**Rattus norvegicus Eif3c Eukaryotic translation initiation factor 3 subunit C**

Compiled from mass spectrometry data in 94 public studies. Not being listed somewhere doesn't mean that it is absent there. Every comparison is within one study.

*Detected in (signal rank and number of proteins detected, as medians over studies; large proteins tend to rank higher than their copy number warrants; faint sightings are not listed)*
  heart primordium [rank 180 of 7200 (1 study)]
  primitive heart tube [rank 230 of 7100 (1 study)]
  cultured neuronal cells [rank 250 of 6300 (1 study)]
  R28 cells [rank 330 of 4200 (1 study)]
  cardiomyocyte-neuron co-culture [rank 260 of 2500 (1 study)]
  oligodendrocyte precursor cells [rank 300 of 3400 (1 study)]
  spermatids [rank 390 of 4200 (1 study)]
  astrocytes [rank 360 of 3700 (1 study)]
  INS-1E cells [rank 500 of 6300 (2 studies, 250 to 750)]
  INS-1 832/13 cells [rank 360 of 3200 (1 study)]
  RCS cells [rank 370 of 3400 (1 study)]
  spermatocytes [rank 430 of 4300 (1 study)]
  thymus [rank 410 of 3800 (1 study)]
  prostate [rank 460 of 3900 (1 study)]
  INS-1 cells [rank 540 of 5000 (1 study)]
  NR8383 macrophages [rank 280 of 1300 (1 study)]
  Sertoli cells [rank 520 of 4400 (1 study)]
  NR8383 cells [rank 490 of 3700 (2 studies, 300 to 670)]
  C6 cells [rank 320 of 1300 (1 study)]
  submandibular gland [rank 620 of 4700 (1 study)]
  cardiomyocytes [rank 500 of 3000 (3 studies, 480 to 590)]
  cortical neurons [rank 530 of 3300 (2 studies, 400 to 660)]
  PC12 cells [rank 550 of 3600 (3 studies, 230 to 600)]
  neurointermediate lobe of pituitary [rank 810 of 7400 (2 studies, 760 to 860)]
  cardiac fibroblasts [rank 510 of 2800 (1 study)]
  skin [rank 280 of 780 (1 study)]
  medial prefrontal cortex [rank 680 of 4500 (1 study)]
  lateral septum [rank 630 of 3800 (1 study)]
  nucleus accumbens [rank 810 of 5900 (2 studies, 670 to 940)]
  left atrium [rank 810 of 5600 (1 study)]
  right atrium [rank 940 of 5700 (1 study)]
  lung [rank 900 of 5100 (3 studies, 890 to 1200)]
  right ventricle [rank 1000 of 5300 (1 study)]
  testis [rank 760 of 3000 (4 studies, 720 to 1100)]
  cerebellum molecular layer [rank 990 of 5100 (1 study)]
  left ventricle [rank 1000 of 5400 (1 study)]
  spleen [rank 730 of 2600 (1 study)]
  cerebellar white matter [rank 1100 of 4900 (1 study)]
  liver [rank 920 of 3300 (13 studies, middle half 850 to 1000)]
  heart ventricle [rank 740 of 2100 (1 study)]
  trigeminal ganglion [rank 1100 of 4800 (1 study)]
  kidney [rank 1100 of 4000 (6 studies, 820 to 2000)]
  heart left ventricle [rank 1000 of 3300 (4 studies, 690 to 1300)]
  heart [rank 1200 of 4100 (10 studies, middle half 880 to 1300)]
  biotube graft [rank 720 of 1600 (1 study)]
  ependymal cells [rank 630 of 1100 (1 study)]
  primary hepatocytes [rank 890 of 2200 (1 study)]
  medial amygdala [rank 1300 of 4500 (1 study)]
  spinal cord [rank 1500 of 5500 (4 studies, 360 to 2200)]
  skeletal muscle [rank 1000 of 2600 (2 studies, 860 to 1200)]
  plantaris muscle [rank 670 of 1100 (1 study)]
  frontal cortex [rank 1600 of 5800 (2 studies, 1500 to 1600)]
  bone marrow mesenchymal stromal cells [rank 1800 of 7300 (1 study)]
  hippocampus [rank 1500 of 4800 (7 studies, 690 to 2300)]
  glomerulus [rank 1700 of 6200 (1 study)]
  colon [rank 980 of 1800 (1 study)]
  kidney tubules [rank 1800 of 5900 (1 study)]
  muscle [rank 910 of 1400 (1 study)]
  brain [rank 1400 of 3200 (9 studies, middle half 1200 to 1500)]
  cerebral cortex [rank 1700 of 3900 (1 study)]
  atrial cardiomyocytes [rank 1900 of 4400 (1 study)]
  neocortex [rank 1700 of 3300 (1 study)]

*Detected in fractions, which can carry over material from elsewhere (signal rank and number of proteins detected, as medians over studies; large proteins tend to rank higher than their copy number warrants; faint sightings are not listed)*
  PC12 cells, culture medium [rank 200 of 1900 (1 study)]
  INS-1E cells, membranes [rank 450 of 9300 (1 study)]
  L6 myoblasts, membranes [rank 480 of 6200 (1 study)]
  INS-1E cells, nucleus [rank 950 of 9300 (1 study)]
  INS-1E cells, cytoplasm [rank 910 of 6800 (1 study)]
  cultured neuronal cells, culture medium [rank 780 of 2900 (1 study)]
  liver, microsomes [rank 1500 of 5400 (1 study)]

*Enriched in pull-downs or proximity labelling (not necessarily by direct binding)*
  biotinylated (+H2O2) vs non-activated (-H2O2) Cavβ2b-APEX2 pull-down — streptavidin pull-downs from adult rat cardiomyocytes expressing Cavβ2b-V5-APEX2, treated with biotin-phenol — quantified only in with H2O2 (n=3)

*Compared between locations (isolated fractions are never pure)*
  defect callus with scaffold vs contralateral bone, diabetic rats, 21 days — femoral bone tissue of rats — 1.6x lower (n=4)
  skeletal muscle vs liver, both fresh frozen — Rattus norvegicus — 1.5x lower (n=4)

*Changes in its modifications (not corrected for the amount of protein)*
  S11 phosphorylation (B5DFC8): aripiprazole vs untreated — differentiated rat L6 myotubes — 2.3x lower (n=4)
  S11 phosphorylation (B5DFC8): hyperosmotic stress vs untreated — differentiated rat L6 myotubes — 1.8x lower (n=3)
  S907 phosphorylation (B5DFC8): DNP vs untreated — differentiated rat L6 myotubes — 3x higher (n=4)
  S907 phosphorylation (B5DFC8): aripiprazole vs untreated — differentiated rat L6 myotubes — 2.5x higher (n=4)
  S907 phosphorylation (B5DFC8): thapsigargin vs untreated — differentiated rat L6 myotubes — 3.8x higher (n=4)
  S907 phosphorylation (B5DFC8): hyperosmotic stress vs untreated — differentiated rat L6 myotubes — 3.7x higher (n=3)
  T7 phosphorylation (B5DFC8): aripiprazole vs untreated — differentiated rat L6 myotubes — 2.5x lower (n=4)